# Bordetella pertussis ATP synthase subunit a (atpB) [Q7VU50]

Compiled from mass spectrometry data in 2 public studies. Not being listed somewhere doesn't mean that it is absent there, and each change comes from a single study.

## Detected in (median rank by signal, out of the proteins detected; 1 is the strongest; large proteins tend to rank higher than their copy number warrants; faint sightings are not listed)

cultured cells  #970 of 2300 (1 study)

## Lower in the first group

Bordetella pertussis Tohama I cultured in Steiner-Scholte medium | hfq deletion vs wild type, both in iron-replete medium | quantified only in WT iron-replete (n=4)
Bordetella pertussis Tohama I cultured in Steiner-Scholte medium | iron-depleted vs iron-replete medium, wild type | quantified only in WT iron-replete (n=4)